SOCS6 Suppressor of cytokine signaling 6, Homo sapiens

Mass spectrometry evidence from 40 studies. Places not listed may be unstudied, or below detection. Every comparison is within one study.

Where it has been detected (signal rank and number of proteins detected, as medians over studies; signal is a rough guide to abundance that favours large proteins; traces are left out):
- blastocyst; no. 1200 of 5800 (1 study)
- germinal vesicle oocytes; no. 1900 of 6000 (1 study)
- 2-cell embryo; no. 2000 of 6100 (1 study)
- A549-ACE2 cells (Homo sapiens with Severe acute respiratory syndrome coronavirus 2); no. 3200 of 6300 (1 study)
- colon cancer cells; no. 3200 of 6100 (1 study)
- A549-ACE2 cells; no. 3300 of 6300 (1 study)
- intestinal organoid monolayers (Homo sapiens with microbial community); no. 3500 of 6300 (1 study)
- HCT116 cells; no. 4400 of 8500 (6 studies, 1900 to 6600)
- A549 cells; no. 4900 of 8100 (5 studies, 4200 to 6000)
- osteoblasts; no. 4700 of 7100 (1 study)
- U2OS cells; no. 5300 of 8700 (1 study)
- MEL202 R625G-DEG cells; no. 5300 of 7900 (1 study)
- LNCaP cells; no. 5700 of 8800 (1 study)
- IMR-90 cells; no. 5600 of 8500 (1 study)
- HEK293 cells; no. 5700 of 8700 (1 study)
- SH-SY5Y cells; no. 5800 of 8400 (1 study)
- PC-3 cells; no. 6200 of 9000 (1 study)
- 1321N1 cells; no. 6800 of 11000 (1 study)
- colorectal tumor; no. 7000 of 10000 (1 study)
- LS180 cells; no. 7400 of 11000 (1 study)

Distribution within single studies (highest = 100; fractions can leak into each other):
- HCC38 cells 100, HCC1143 cells 90, SUM149PT cells 73, HCC1419 cells 69, down to MDA-MB-157 cells 52
- SUM185PE cells 100, MDA-MB-453 cells 70, MDA-MB-468 cells 63, HCC1937 cells 59, down to HCC1599 cells 49
- 697 cells 100, NALM-16 cells 90, MOLT-14 cells 87, RCH-ACV cells 85, down to DND-41 cells 18
- SK-N-AS cells 100, HEK293T cells 18

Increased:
- human HCT116 colorectal cancer cells | BRG1 knockout after 8 months vs early time point | 2.7x (n=2)

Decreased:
- cultured human cells | covalent PIN1 inhibitor CL41 vs DMSO | 1.7x (n=2)
- cultured human cells | covalent PIN1 inhibitor CL71 vs DMSO | 1.6x (n=2)
- human HepG2 cells | PRMT6 knockout vs none, both in JMJD5 knockout cells | 1.5x (n=3)
- human HT29 colorectal cancer cells | PHD2 and GSTP1 double knockout vs control | 1.5x (n=3)
- NP-40-insoluble fraction of human IMR90 lung fibroblasts | replicative senescent vs proliferative | 1.8x (n=4)
- proliferative early-passage human IMR90 lung fibroblasts | Inflachromene (5 days) vs untreated | 2.4x (n=3)
- H9 human embryonic stem cells differentiating into induced neurons by NGN2 induction | day 2 vs day 0 of neuronal differentiation | 1.9x (n=2)
- H9 human embryonic stem cells differentiating into induced neurons by NGN2 induction | day 4 vs day 0 of neuronal differentiation | 1.8x (n=2)
- H9 human embryonic stem cells differentiating into induced neurons by NGN2 induction | day 6 vs day 0 of neuronal differentiation | 1.5x (n=2)
- H9 human embryonic stem cells differentiating into induced neurons by NGN2 induction | day 8 vs day 0 of neuronal differentiation | 2.6x (n=2); this study has 2 more such comparisons
- human PANC-1 pancreatic cancer cells | PRLX-93936 (500 nM, 10 h) vs DMSO | 6.1x (n=3)

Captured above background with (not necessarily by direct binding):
- PhastID proximity-labeling streptavidin pull-downs from human A549 cells | wild-type KRAS PhastID pull-down vs no-bait control | quantified only in KRAS WT bait (n=3)
- PhastID proximity-labeling streptavidin pull-downs from human A549 cells | KRAS G12C PhastID pull-down vs no-bait control | quantified only in KRAS G12C bait (n=3)
- PhastID proximity-labeling streptavidin pull-downs from human A549 cells | KRAS G12D PhastID pull-down vs no-bait control | quantified only in KRAS G12D bait (n=3)
- streptavidin pull-downs of biotinylated proteins from CD9-knockout human A549 lung epithelial cells | CD9-TurboID vs cytosolic TurboID, 30 min biotin | quantified only in CD9 uninfected 30 min (n=3)
- streptavidin pull-downs of biotinylated proteins from CD9-knockout human A549 lung epithelial cells | CD9-TurboID vs cytosolic TurboID, 60 min biotin | quantified only in CD9 uninfected 60 min (n=3)
- streptavidin pull-downs of biotinylated proteins from CD9-knockout human A549 lung epithelial cells | CD9-TurboID vs cytosolic TurboID, 240 min biotin | quantified only in CD9 uninfected 240 min (n=3)
- anti-FLAG pull-downs from human BT-16 atypical teratoid rhabdoid tumor cells | 3xFLAG-AMBRA1 pull-down vs 3xFLAG alone | 4.6x (n=5)
- anti-FLAG pull-downs from human BT-16 atypical teratoid rhabdoid tumor cells | 3xFLAG-AMBRA1 pull-down vs 3xFLAG alone, both with pevonedistat | 3.1x (n=5)
- anti-FLAG pull-downs from human CHLA-266 atypical teratoid rhabdoid tumor cells | 3xFLAG-AMBRA1 pull-down vs 3xFLAG alone, both with pevonedistat | 2.7x (n=5)
- anti-FLAG/STREP affinity purifications from human HEK293T cells | FLAG-STREP-Elongin-C/MYC-Elongin-B pull-down vs FLAG-STREP empty vector pull-down | quantified only in Elongin-C bait (n=3)

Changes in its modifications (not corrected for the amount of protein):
- S165 phosphorylation (O14544): human cardiac myocytes (HCM) in culture | 10% serum (10 min) vs untreated | 250x lower (n=4)
- S165 phosphorylation (O14544): human ML-1 cells | 10% serum (10 min) vs untreated | 10x lower (n=4)
- S18 phosphorylation (O14544): human A549 cells | HBSS starvation (1 h) vs fed DMEM | 2.9x higher (n=6)
- S311 phosphorylation (O14544): human BT-474 cells | 10% serum (10 min) vs untreated | 3.8x higher (n=4)
- S311 phosphorylation (O14544): human cardiac myocytes (HCM) in culture | 10% serum (10 min) vs untreated | 2.2x higher (n=4)
- S311 phosphorylation (O14544): human DLD-1 cells | 10% serum (10 min) vs untreated | 4.8x higher (n=4)
- S311 phosphorylation (O14544): human HaCaT cells | 10% serum (10 min) vs untreated | 5.6x higher (n=4)
- S311 phosphorylation (O14544): human MIA PaCa-2 cells | 10% serum (10 min) vs untreated | 1.8x higher (n=4)
- S311 phosphorylation (O14544): human ML-1 cells | 10% serum (10 min) vs untreated | 2.5x higher (n=4)
- S311 phosphorylation (O14544): human WM239a melanoma cells stably expressing BRAF V600E | trametinib (1 µM, 2 h) vs DMSO | 2.5x lower (n=4)
- S70 phosphorylation (O14544): human BL-2 Burkitt lymphoma cells | 30 min anti-IgM stimulation vs unstimulated, both with DMSO solvent | 5.1x higher (n=2)
- S70 phosphorylation (O14544): human DLD-1 cells | 10% serum (10 min) vs untreated | 34x higher (n=4)
- S70 phosphorylation (O14544): human ML-1 cells | 10% serum (10 min) vs untreated | 20x higher (n=4)
- S72 phosphorylation (O14544): human cardiac myocytes (HCM) in culture | 10% serum (10 min) vs untreated | 4x lower (n=4)
- T76 phosphorylation (O14544): human cardiac myocytes (HCM) in culture | 10% serum (10 min) vs untreated | 1.7x lower (n=4)
- T76 phosphorylation (O14544): human DLD-1 cells | 10% serum (10 min) vs untreated | 2.7x lower (n=4)
- T76 phosphorylation (O14544): human ML-1 cells | 10% serum (10 min) vs untreated | 1.8x lower (n=4)